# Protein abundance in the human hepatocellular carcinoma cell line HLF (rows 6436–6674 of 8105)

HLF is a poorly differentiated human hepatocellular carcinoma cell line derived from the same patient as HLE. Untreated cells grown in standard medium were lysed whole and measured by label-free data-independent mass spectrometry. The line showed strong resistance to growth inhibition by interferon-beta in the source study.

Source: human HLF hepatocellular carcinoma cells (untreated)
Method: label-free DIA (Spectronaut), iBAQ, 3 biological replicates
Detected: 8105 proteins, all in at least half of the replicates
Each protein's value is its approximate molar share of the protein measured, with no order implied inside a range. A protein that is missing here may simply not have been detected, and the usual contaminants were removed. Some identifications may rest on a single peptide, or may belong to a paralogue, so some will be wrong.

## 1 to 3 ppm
ATP-dependent translocase ABCB1 (ABCB1) [P08183]
ATP-binding cassette sub-family C member 2 (ABCC2) [Q92887]
BRCA1-A complex subunit Abraxas 1 (ABRAXAS1) [Q6UWZ7]
Long-chain-fatty-acid--CoA ligase 5 (ACSL5) [Q9ULC5]
Probable inactive tRNA-specific adenosine deaminase-like protein 3 (ADAT3) [Q96EY9]
Protein argonaute-3 (AGO3) [Q9H9G7]
Angiomotin-like protein 1 (AMOTL1) [Q8IY63]
AP-4 complex subunit epsilon-1 (AP4E1) [Q9UPM8]
Amyloid beta precursor protein binding family B member 1 (APBB1) [O00213]
Rho GTPase-activating protein 21 (ARHGAP21) [Q5T5U3]
Rho guanine nucleotide exchange factor 16 (ARHGEF16) [Q5VV41]
AT-rich interactive domain-containing protein 3B (ARID3B) [Q8IVW6]
ADP-ribosylation factor-like protein 5B (ARL5B) [Q96KC2]
Beta-arrestin-1 (ARRB1) [P49407]
Ankyrin repeat and SOCS box protein 1 (ASB1) [Q9Y576]
Aspartoacylase (ASPA) [P45381]
Alpha-tubulin N-acetyltransferase 1 (ATAT1) [Q5SQI0]
BAG family molecular chaperone regulator 1 (BAG1) [Q99933]
Protein BANP (BANP) [Q8N9N5]
HMG box transcription factor BBX (BBX) [Q8WY36]
BTB/POZ domain-containing protein 2 (BTBD2) [Q9BX70]
Uncharacterized protein C3orf38 (C3orf38) [Q5JPI3]
Bombesin receptor-activated protein C6orf89 (C6orf89) [Q6UWU4]
CDK2-associated and cullin domain-containing protein 1 (CACUL1) [Q86Y37]
Calmodulin-lysine N-methyltransferase (CAMKMT) [Q7Z624]
Calmodulin-regulated spectrin-associated protein 3 (CAMSAP3) [Q9P1Y5]
Caspase recruitment domain-containing protein 10 (CARD10) [Q9BWT7]
Coiled-coil domain-containing protein 117 (CCDC117) [Q8IWD4]
Coiled-coil domain-containing protein 186 (CCDC186) [Q7Z3E2]
Cyclin-L1 (CCNL1) [Q9UK58]
CD99 antigen (CD99) [P14209]
Hsp90 co-chaperone Cdc37-like 1 (CDC37L1) [Q7L3B6]
Cyclin-dependent kinase inhibitor 1B (CDKN1B) [P46527]
CUGBP Elav-like family member 2 (CELF2) [O95319]
Centromere protein N (CENPN) [Q96H22]
Coiled-coil-helix-coiled-coil-helix domain-containing protein 7 (CHCHD7) [Q9BUK0]
Chromodomain-helicase-DNA-binding protein 2 (CHD2) [O14647]
Chromodomain-helicase-DNA-binding protein 3 (CHD3) [Q12873]
Cysteine-rich hydrophobic domain-containing protein 2 (CHIC2) [Q9UKJ5]
N-chimaerin (CHN1) [P15882]
Chondroitin sulfate glucuronyltransferase (CHPF2) [Q9P2E5]
Protein capicua homolog (CIC) [Q96RK0]
Dual specificity protein kinase CLK2 (CLK2) [P49760]
CKLF-like MARVEL transmembrane domain-containing protein 7 (CMTM7) [Q96FZ5]
Casein kinase I isoform gamma-1 (CSNK1G1) [Q9HCP0]
Catenin alpha-2 (CTNNA2) [P26232]
Cathepsin E (CTSE) [P14091]
DENN domain-containing protein 2B (DENND2B) [P78524]
DENN domain-containing protein 5A (DENND5A) [Q6IQ26]
D-glutamate cyclase, mitochondrial (DGLUCY) [Q7Z3D6]
Dehydrogenase/reductase SDR family member 13 (DHRS13) [Q6UX07]
2-oxoadipate dehydrogenase complex component E1 (DHTKD1) [Q96HY7]
Putative pre-mRNA-splicing factor ATP-dependent RNA helicase DHX32 (DHX32) [Q7L7V1]
Disco-interacting protein 2 homolog A (DIP2A) [Q14689]
DnaJ homolog subfamily C member 14 (DNAJC14) [Q6Y2X3]
DnaJ homolog subfamily C member 25 (DNAJC25) [Q9H1X3]
DnaJ homolog subfamily C member 30, mitochondrial (DNAJC30) [Q96LL9]
Auxilin (DNAJC6) [O75061]
Dedicator of cytokinesis protein 4 (DOCK4) [Q8N1I0]
D-aminoacyl-tRNA deacylase 2 (DTD2) [Q96FN9]
Decapping and exoribonuclease protein (DXO) [O77932]
Cytoplasmic dynein 2 light intermediate chain 1 (DYNC2LI1) [Q8TCX1]
E2F-associated phosphoprotein (EAPP) [Q56P03]
ER degradation-enhancing alpha-mannosidase-like protein 2 (EDEM2) [Q9BV94]
Ephrin-B1 (EFNB1) [P98172]
Endosomal transmembrane epsin interactor 1 (ENTREP1) [Q15884]
Ectopic P granules protein 5 homolog (EPG5) [Q9HCE0]
Epiplakin (EPPK1) [P58107]
Fanconi anemia core complex-associated protein 100 (FAAP100) [Q0VG06]
Protein FAM76A (FAM76A) [Q8TAV0]
FAST kinase domain-containing protein 1, mitochondrial (FASTKD1) [Q53R41]
F-box only protein 38 (FBXO38) [Q6PIJ6]
FYVE, RhoGEF and PH domain-containing protein 6 (FGD6) [Q6ZV73]
Filamin-A-interacting protein 1 (FILIP1) [Q7Z7B0]
Hepatocyte nuclear factor 3-gamma (FOXA3) [P55318]
Galactocerebrosidase (GALC) [P54803]
GRIP and coiled-coil domain-containing protein 1 (GCC1) [Q96CN9]
Flap endonuclease GEN homolog 1 (GEN1) [Q17RS7]
GH3 domain-containing protein (GHDC) [Q8N2G8]
G protein pathway suppressor 2 (GPS2) [Q13227]
Glutathione S-transferase Mu 1 (GSTM1) [P09488]
GTP-binding protein 2 (GTPBP2) [Q9BX10]
E3 ubiquitin-protein ligase HERC2 (HERC2) [O95714]
Homocysteine-responsive endoplasmic reticulum-resident ubiquitin-like domain member 1 protein (HERPUD1) [Q15011]
Hepatocyte growth factor activator serine protease (HGFAC) [Q04756]
Protein HIRA (HIRA) [P54198]
Transcription factor HIVEP3 (HIVEP3) [Q5T1R4]
4-hydroxy-2-oxoglutarate aldolase, mitochondrial (HOGA1) [Q86XE5]
Inhibitor of Bruton tyrosine kinase (IBTK) [Q9P2D0]
Interferon-related developmental regulator 1 (IFRD1) [O00458]
Intraflagellar transport protein 56 (IFT56) [A0AVF1]
Intraflagellar transport protein 57 homolog (IFT57) [Q9NWB7]
Intraflagellar transport protein 88 homolog (IFT88) [Q13099]
Phosphatidylinositol 3,4,5-trisphosphate 5-phosphatase 1 (INPP5D) [Q92835]
Phosphatidylinositide phosphatase SAC2 (INPP5F) [Q9Y2H2]
Integral membrane protein 2C (ITM2C) [Q9NQX7]
Inositol-trisphosphate 3-kinase A (ITPKA) [P23677]
E3 ubiquitin-protein ligase Jade-2 (JADE2) [Q9NQC1]
Junctional cadherin 5-associated protein (JCAD) [Q9P266]
Kelch-like protein 4 (KLHL4) [Q9C0H6]
Kynurenine--oxoglutarate transaminase 1 (KYAT1) [Q16773]
Protein lin-54 homolog (LIN54) [Q6MZP7]
Ligand-dependent nuclear receptor-interacting factor 1 (LRIF1) [Q5T3J3]
MAP kinase-activating death domain protein (MADD) [Q8WXG6]
Melanoma-associated antigen D1 (MAGED1) [Q9Y5V3]
Amine oxidase [flavin-containing] A (MAOA) [P21397]
Microtubule-associated protein 9 (MAP9) [Q49MG5]
N6-Methyl-AMP deaminase (MAPDA) [Q6DHV7]
DNA helicase MCM8 (MCM8) [Q9UJA3]
Microspherule protein 1 (MCRS1) [Q96EZ8]
Myocyte-specific enhancer factor 2B (MEF2B) [Q02080]
Tyrosine-protein kinase Mer (MERTK) [Q12866]
tRNA N(3)-cytidine methyltransferase METTL8, mitochondrial (METTL8) [Q9H825]
RNA-binding protein MEX3D (MEX3D) [Q86XN8]
MAX gene-associated protein (MGA) [Q8IWI9]
Mitoguardin 1 (MIGA1) [Q8NAN2]
Melanophilin (MLPH) [Q9BV36]
Malonyl-CoA decarboxylase, mitochondrial (MLYCD) [O95822]
Multimerin-2 (MMRN2) [Q9H8L6]
Mitochondrial pyruvate carrier 1 (MPC1) [Q9Y5U8]
NADH-ubiquinone oxidoreductase chain 2 (MT-ND2) [P03891]
Metal-response element-binding transcription factor 2 (MTF2) [Q9Y483]
Methionyl-tRNA formyltransferase, mitochondrial (MTFMT) [Q96DP5]
Translation initiation factor IF-3, mitochondrial (MTIF3) [Q9H2K0]
Unconventional myosin-XIX (MYO19) [Q96H55]
Unconventional myosin-If (MYO1F) [O00160]
NEDD4-binding protein 1 (N4BP1) [O75113]
Arylamine N-acetyltransferase 1 (NAT1) [P18440]
Nuclear receptor coactivator 4 (NCOA4) [Q13772]
Bifunctional heparan sulfate N-deacetylase/N-sulfotransferase 1 (NDST1) [P52848]
Endonuclease 8-like 2 (NEIL2) [Q969S2]
NF-X1-type zinc finger protein NFXL1 (NFXL1) [Q6ZNB6]
Nuclear receptor subfamily 2 group C member 1 (NR2C1) [P13056]
Pro-neuregulin-1, membrane-bound isoform (NRG1) [Q02297]
Centriole and centriolar satellite protein OFD1 (OFD1) [O75665]
Protein mono-ADP-ribosyltransferase PARP10 (PARP10) [Q53GL7]
Protein mono-ADP-ribosyltransferase PARP9 (PARP9) [Q8IXQ6]
PAS domain-containing serine/threonine-protein kinase (PASK) [Q96RG2]
Pericentrin (PCNT) [O95613]
Platelet-derived growth factor receptor beta (PDGFRB) [P09619]
Proenkephalin-A (PENK) [P01210]
Piezo-type mechanosensitive ion channel component 1 (PIEZO1) [Q92508]
1-phosphatidylinositol 4,5-bisphosphate phosphodiesterase delta-3 (PLCD3) [Q8N3E9]
Pleckstrin homology domain-containing family F member 1 (PLEKHF1) [Q96S99]
Pogo transposable element with KRAB domain (POGK) [Q9P215]
Protein phosphatase 1 regulatory subunit 35 (PPP1R35) [Q8TAP8]
PR domain zinc finger protein 10 (PRDM10) [Q9NQV6]
Serine/threonine-protein kinase D3 (PRKD3) [O94806]
Putative serine/threonine-protein kinase PRKY (PRKY) [O43930]
Proline-rich protein 14 (PRR14) [Q9BWN1]
Prostamide/prostaglandin F synthase (PRXL2B) [Q8TBF2]
Prostate tumor-overexpressed gene 1 protein (PTOV1) [Q86YD1]
Receptor-type tyrosine-protein phosphatase delta (PTPRD) [P23468]
PX domain-containing protein 1 (PXDC1) [Q5TGL8]
Ras-related protein Rab-27B (RAB27B) [O00194]
Cell cycle checkpoint control protein RAD9A (RAD9A) [Q99638]
Ras-related protein Rap-2a (RAP2A) [P10114]
Ras association domain-containing protein 3 (RASSF3) [Q86WH2]
RNA-binding protein 41 (RBM41) [Q96IZ5]
ATP-dependent DNA helicase Q5 (RECQL5) [O94762]
Required for excision 1-B domain-containing protein (REX1BD) [Q96EN9]
DNA-binding protein RFX5 (RFX5) [P48382]
Rhomboid domain-containing protein 2 (RHBDD2) [Q6NTF9]
Inactive ribonuclease-like protein 10 (RNASE10) [Q5GAN6]
E3 ubiquitin-protein ligase RNF123 (RNF123) [Q5XPI4]
E3 ubiquitin-protein ligase RNF170 (RNF170) [Q96K19]
E3 ubiquitin-protein ligase RNF185 (RNF185) [Q96GF1]
Sarcoma antigen 1 (SAGE1) [Q9NXZ1]
SAM and SH3 domain-containing protein 1 (SASH1) [O94885]
DNA-binding protein SATB2 (SATB2) [Q9UPW6]
Thioredoxin reductase-like selenoprotein T (SELENOT) [P62341]
Semaphorin-4C (SEMA4C) [Q9C0C4]
Histone-lysine N-methyltransferase SETDB1 (SETDB1) [Q15047]
Beta-sarcoglycan (SGCB) [Q16585]
SH3 domain-binding protein 1 (SH3BP1) [Q9Y3L3]
SH3 domain-binding protein 5-like (SH3BP5L) [Q7L8J4]
Solute carrier family 12 member 7 (SLC12A7) [Q9Y666]
Solute carrier family 25 member 35 (SLC25A35) [Q3KQZ1]
Sulfate transporter (SLC26A2) [P50443]
Long-chain fatty acid transport protein 1 (SLC27A1) [Q6PCB7]
Solute carrier family 2, facilitated glucose transporter member 6 (SLC2A6) [Q9UGQ3]
Zinc transporter ZIP11 (SLC39A11) [Q8N1S5]
Zinc transporter ZIP3 (SLC39A3) [Q9BRY0]
Choline transporter-like protein 1 (SLC44A1) [Q8WWI5]
Solute carrier family 67 member A1 (SLC67A1) [Q96BI1]
Sodium- and chloride-dependent taurine transporter (SLC6A6) [P31641]
Sphingomyelin phosphodiesterase (SMPD1) [P17405]
N-lysine methyltransferase SMYD2 (SMYD2) [Q9NRG4]
Sushi, nidogen and EGF-like domain-containing protein 1 (SNED1) [Q8TER0]
Sphingosine kinase 2 (SPHK2) [Q9NRA0]
Somatostatin receptor type 2 (SSTR2) [P30874]
Afadin- and alpha-actinin-binding protein (SSX2IP) [Q9Y2D8]
Starch-binding domain-containing protein 1 (STBD1) [O95210]
SCL-interrupting locus protein (STIL) [Q15468]
Stimulator of interferon genes protein (STING1) [Q86WV6]
Synaptotagmin-1 (SYT1) [P21579]
Transcription initiation factor TFIID subunit 1 (TAF1) [P21675]
Transcription initiation factor TFIID subunit 2 (TAF2) [Q6P1X5]
Protein TASOR 2 (TASOR2) [Q5VWN6]
TBC1 domain family member 25 (TBC1D25) [Q3MII6]
TBC1 domain family member 7 (TBC1D7) [Q9P0N9]
CST complex subunit TEN1 (TEN1) [Q86WV5]
Telomerase protein component 1 (TEP1) [Q99973]
Transcription factor AP-2-alpha (TFAP2A) [P05549]
TCF3 fusion partner (TFPT) [P0C1Z6]
Homeobox protein TGIF2LX (TGIF2LX) [Q8IUE1]
52 kDa repressor of the inhibitor of the protein kinase (THAP12) [O43422]
Thrombospondin-2 (THBS2) [P35442]
Metalloproteinase inhibitor 3 (TIMP3) [P35625]
Serine/threonine-protein kinase tousled-like 1 (TLK1) [Q9UKI8]
Transmembrane 7 superfamily member 3 (TM7SF3) [Q9NS93]
Transmembrane protein 131 (TMEM131) [Q92545]
Transmembrane protein 87A (TMEM87A) [Q8NBN3]
E3 ubiquitin-protein ligase TRAF7 (TRAF7) [Q6Q0C0]
E3 ubiquitin-protein ligase TRIM58 (TRIM58) [Q8NG06]
tRNA:m(4)X modification enzyme TRM13 homolog (TRMT13) [Q9NUP7]
Short transient receptor potential channel 4-associated protein (TRPC4AP) [Q8TEL6]
Tetraspanin-9 (TSPAN9) [O75954]
Tetratricopeptide repeat protein 17 (TTC17) [Q96AE7]
Twinkle mtDNA helicase (TWNK) [Q96RR1]
tRNA wybutosine-synthesizing protein 3 homolog (TYW3) [Q6IPR3]
Protein unc-119 homolog A (UNC119) [Q13432]
Ubiquinol-cytochrome c reductase complex assembly factor 6 (UQCC6) [Q69YU5]
Ubiquitin carboxyl-terminal hydrolase 40 (USP40) [Q9NVE5]
UV-stimulated scaffold protein A (UVSSA) [Q2YD98]
Vesicle-associated membrane protein 4 (VAMP4) [O75379]
Serine/threonine-protein kinase VRK3 (VRK3) [Q8IV63]
WD repeat-containing protein 37 (WDR37) [Q9Y2I8]
WD repeat-containing protein 47 (WDR47) [O94967]
NEDD4-like E3 ubiquitin-protein ligase WWP2 (WWP2) [O00308]
Xylosyltransferase 2 (XYLT2) [Q9H1B5]
E3 SUMO-protein ligase ZBED1 (ZBED1) [O96006]
Zinc finger and BTB domain-containing protein 2 (ZBTB2) [Q8N680]
Zinc finger C3H1 domain-containing protein (ZFC3H1) [O60293]
Zinc finger FYVE domain-containing protein 1 (ZFYVE1) [Q9HBF4]
Zinc finger MYM-type protein 2 (ZMYM2) [Q9UBW7]
Zinc finger protein 34 (ZNF34) [Q8IZ26]
Zinc finger protein 629 (ZNF629) [Q9UEG4]
Zinc finger and SCAN domain-containing protein 26 (ZSCAN26) [Q16670]